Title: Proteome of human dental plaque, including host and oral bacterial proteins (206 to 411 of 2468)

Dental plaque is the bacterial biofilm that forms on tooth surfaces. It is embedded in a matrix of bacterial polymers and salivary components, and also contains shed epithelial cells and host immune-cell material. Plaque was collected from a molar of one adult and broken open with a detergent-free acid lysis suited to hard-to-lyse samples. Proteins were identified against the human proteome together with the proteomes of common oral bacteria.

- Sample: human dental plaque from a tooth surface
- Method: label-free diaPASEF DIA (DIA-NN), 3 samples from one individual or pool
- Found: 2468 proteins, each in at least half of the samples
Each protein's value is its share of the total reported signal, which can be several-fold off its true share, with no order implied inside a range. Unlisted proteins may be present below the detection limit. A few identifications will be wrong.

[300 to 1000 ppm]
- ACTN1 (Alpha-actinin-1) from Homo sapiens
- ACTN4 (Alpha-actinin-4) from Homo sapiens
- ahcY (Adenosylhomocysteinase) from Tannerella forsythia
- AN27039_0108
- AN27039_0216
- AN27039_0316
- AN27039_0321
- AN27039_0552
- AN27039_0709
- AN27039_0733
- AN27039_0785
- AN27039_0934
- AN27039_0987
- AN27039_1021
- AN27039_1200
- AN27039_1221
- AN27039_1231
- AN27039_1293
- AN27039_1330
- AN27039_1379
- AN27039_1425
- AN27039_1529
- AN27039_1538
- AN27039_1694
- AN27039_1941
- AN27039_2008
- AN27039_2057
- AN27039_2069
- AN27039_2080
- AN27039_2231
- AN27039_2251
- AN27039_2311
- AN27039_2385
- AN27039_2411
- AN27039_2454
- AN27039_2558
- AN27039_2614
- AN27039_2905
- AN27039_2935
- ANXA3 (Annexin A3) from Homo sapiens
- ANXA5 (Annexin A5) from Homo sapiens
- ARPC1B (Actin-related protein 2/3 complex subunit 1B) from Homo sapiens
- ARPC4 (Actin-related protein 2/3 complex subunit 4) from Homo sapiens
- asd (Aspartate-semialdehyde dehydrogenase) from Actinomyces viscosus
- AZGP1 (Zinc-alpha-2-glycoprotein) from Homo sapiens
- azo1 (FMN-dependent NADPH-azoreductase) from Actinomyces viscosus
- CAMP (Cathelicidin antimicrobial peptide) from Homo sapiens
- CCL28 (C-C motif chemokine 28) from Homo sapiens
- CFL1 (Cofilin-1) from Homo sapiens
- clpB (Chaperone protein ClpB) from Actinomyces viscosus
- clpB (Chaperone protein ClpB) from Neisseria sicca
- COPA (Coatomer subunit alpha) from Homo sapiens
- CST2 (Cystatin-SA) from Homo sapiens
- CSTB (Cystatin-B) from Homo sapiens
- DCD (Dermcidin) from Homo sapiens
- dlaT (Dihydrolipoamide acetyltransferase component of pyruvate dehydrogenase complex) from Actinomyces viscosus
- DSP (Desmoplakin) from Homo sapiens
- EII40_00690 (OmpA family protein) from Tannerella forsythia
- EII40_02315 (Pyruvate, phosphate dikinase) from Tannerella forsythia
- EII40_10300 (succinate dehydrogenase) from Tannerella forsythia
- EII40_10735 (DUF6383 domain-containing protein) from Tannerella forsythia
- ENO1 (Alpha-enolase) from Homo sapiens
- FABP5 (Fatty acid-binding protein 5) from Homo sapiens
- FLG (Filaggrin) from Homo sapiens
- FLG2 (Filaggrin-2) from Homo sapiens
- FN0249 (Adhesion protein FadA) from Fusobacterium nucleatum
- FN0264 (Adhesion protein FadA) from Fusobacterium nucleatum
- FN0528 (Cold shock protein) from Fusobacterium nucleatum
- FN0785 (Electron transfer flavoprotein alpha-subunit) from Fusobacterium nucleatum
- FN1024 (DNA-binding protein HU) from Fusobacterium nucleatum
- GCA (Grancalcin) from Homo sapiens
- glgA_1 (Capsular glucan synthase) from Actinomyces viscosus
- glgB (1,4-alpha-glucan branching enzyme GlgB) from Actinomyces viscosus
- glmM (Phosphoglucosamine mutase) from Actinomyces viscosus
- glyA1 (Serine hydroxymethyltransferase) from Actinomyces viscosus
- groL (Chaperonin GroEL) from Neisseria sicca
- groL (Chaperonin GroEL) from Tannerella forsythia
- groL1 (Chaperonin GroEL) from Actinomyces viscosus
- GSTP1 (Glutathione S-transferase P) from Homo sapiens
- H1-5 (Histone H1.5) from Homo sapiens
- H2AZ1 (Histone H2A.Z) from Homo sapiens
- HBA1 (Hemoglobin subunit alpha) from Homo sapiens
- HMGN2 (Non-histone chromosomal protein HMG-17) from Homo sapiens
- HMPREF9200_1090
- hpf
- HSPA1A (Heat shock 70 kDa protein 1A) from Homo sapiens
- hup (DNA-binding protein HU) from Streptococcus sanguinis
- IGHG3 (Immunoglobulin heavy constant gamma 3) from Homo sapiens
- ilvC (Ketol-acid reductoisomerase (NADP(+))) from Streptococcus sanguinis
- ilvN (Acetolactate synthase small subunit) from Actinomyces naeslundii
- infC (Translation initiation factor IF-3) from Actinomyces viscosus
- JCHAIN (Immunoglobulin J chain) from Homo sapiens
- JUP (Junction plakoglobin) from Homo sapiens
- KPRP (Keratinocyte proline-rich protein) from Homo sapiens
- KRT19 (Keratin, type I cytoskeletal 19) from Homo sapiens
- KRT77 (Keratin, type II cytoskeletal 1b) from Homo sapiens
- LCP1 (Plastin-2) from Homo sapiens
- LEG1 (Protein LEG1 homolog) from Homo sapiens
- leuA (2-isopropylmalate synthase) from Actinomyces viscosus
- leuS (Leucine--tRNA ligase) from Actinomyces viscosus
- levE (Fructose-specific phosphotransferase enzyme IIB component) from Actinomyces viscosus
- LGALS7 (Galectin-7) from Homo sapiens
- maeB (NADP-dependent malic enzyme) from Actinomyces viscosus
- mdlB ((S)-mandelate dehydrogenase) from Actinomyces viscosus
- mmdA
- MMP9 (Matrix metalloproteinase-9) from Homo sapiens
- MSN (Moesin) from Homo sapiens
- MUC5B (Mucin-5B) from Homo sapiens
- NCTC10951_00192 (Protein of uncharacterized function (DUF3117)) from Actinomyces viscosus
- NCTC10951_00821 (Uncharacterized conserved protein, contains FHA domain) from Actinomyces viscosus
- NCTC10951_02266 (PPi-type phosphoenolpyruvate carboxykinase lobe 2 domain-containing protein) from Actinomyces viscosus
- NCTC10951_02689 (Predicted ATPase of the ABC class) from Actinomyces viscosus
- nifU (NifU-like protein) from Actinomyces viscosus
- odhI (Oxoglutarate dehydrogenase inhibitor) from Actinomyces viscosus
- ORM1 (Alpha-1-acid glycoprotein 1) from Homo sapiens
- P15241 (Keratin, type II microfibrillar, component 7C) from Ovis aries
- pflB (Formate acetyltransferase) from Fusobacterium nucleatum
- PFN1 (Profilin-1) from Homo sapiens
- PGAM1 (Phosphoglycerate mutase 1) from Homo sapiens
- pgi (Glucose-6-phosphate isomerase) from Actinomyces viscosus
- pgk (Phosphoglycerate kinase) from Fusobacterium nucleatum
- PIGR (Polymeric immunoglobulin receptor) from Homo sapiens
- PKM (Pyruvate kinase PKM) from Homo sapiens
- pnp (Polyribonucleotide nucleotidyltransferase) from Streptococcus mitis
- ppa
- prs
- purS
- putA (L-glutamate gamma-semialdehyde dehydrogenase) from Actinomyces viscosus
- PYGL (Glycogen phosphorylase, liver form) from Homo sapiens
- pyrB (Aspartate carbamoyltransferase) from Actinomyces viscosus
- pyrR
- RAC2 (Ras-related C3 botulinum toxin substrate 2) from Homo sapiens
- RHOA (Transforming protein RhoA) from Homo sapiens
- rne (Ribonuclease E) from Actinomyces viscosus
- rplB (Large ribosomal subunit protein uL2) from Actinomyces viscosus
- rplB (Large ribosomal subunit protein uL2) from Neisseria sicca
- rplE (Large ribosomal subunit protein uL5) from Neisseria sicca
- rplF (Large ribosomal subunit protein uL6) from Actinomyces viscosus
- rplM (Large ribosomal subunit protein uL13) from Neisseria sicca
- rplP (Large ribosomal subunit protein uL16) from Neisseria sicca
- rplQ (Large ribosomal subunit protein bL17) from Actinomyces viscosus
- rplV (Large ribosomal subunit protein uL22) from Actinomyces viscosus
- rplX (Large ribosomal subunit protein uL24) from Actinomyces naeslundii
- rplY (Large ribosomal subunit protein bL25) from Actinomyces viscosus
- rpmE2 (Large ribosomal subunit protein bL31B) from Streptococcus sanguinis
- rpoB (DNA-directed RNA polymerase subunit beta) from Actinomyces viscosus
- rpoZ (DNA-directed RNA polymerase subunit omega) from Actinomyces viscosus
- rpsB
- rpsC (Small ribosomal subunit protein uS3) from Streptococcus sanguinis
- rpsD (Small ribosomal subunit protein uS4) from Neisseria sicca
- rpsJ (Small ribosomal subunit protein uS10) from Tannerella forsythia
- rpsO (Small ribosomal subunit protein uS15) from Streptococcus sanguinis
- rpsS (Small ribosomal subunit protein uS19) from Neisseria sicca
- S100A16 (Protein S100-A16) from Homo sapiens
- serC (Phosphoserine aminotransferase) from Tannerella forsythia
- SPRR3 (Small proline-rich protein 3) from Homo sapiens
- strB1 (Inosamine-phosphate amidinotransferase 1) from Actinomyces viscosus
- TF (Serotransferrin) from Homo sapiens
- TGM3 (Protein-glutamine gamma-glutamyltransferase E) from Homo sapiens
- tig
- TKT (Transketolase) from Homo sapiens
- TPI1 (Triosephosphate isomerase) from Homo sapiens
- tpiA (Triosephosphate isomerase) from Actinomyces viscosus
- TPM4 (Tropomyosin alpha-4 chain) from Homo sapiens
- tsf (Elongation factor Ts) from Neisseria sicca
- tsf (Elongation factor Ts) from Actinomyces viscosus
- TUBB (Tubulin beta chain) from Homo sapiens
- tuf (Elongation factor Tu) from Tannerella forsythia
- TUFM (Elongation factor Tu, mitochondrial) from Homo sapiens
- UACA (Uveal autoantigen with coiled-coil domains and ankyrin repeats) from Homo sapiens
- UPI0000051351
- UPI000005135F
- UPI00000513A0
- UPI00000BCA5E
- UPI00000E2DD2
- UPI00000E31D0
- UPI00000E32FB
- UPI00000E3301
- UPI00000E4926
- UPI00000E4956
- UPI000174F812
- UPI000183CBBD
- UPI0001BEE156
- UPI0001CC5B6F
- UPI0001E10119
- UPI0001E52D6A
- UPI000258363C
- UPI000258364E
- UPI000280D65F
- UPI000280DD88
- UPI0004591E58
- UPI00066A80D9
- UPI00066AFD39
- UPI00066BA60B
- UPI00066C76B8
- UPI00066C826A
- UPI000779C7B6
- UPI001B9CB17A
- UPI001C1F059F
- UPI002001945C
- UPI00232DF6D7
- UPI002553174E
- UPI0025555A0C
- UPI00290A6BC7
- UPI002914933D
- valS (Valine--tRNA ligase) from Actinomyces viscosus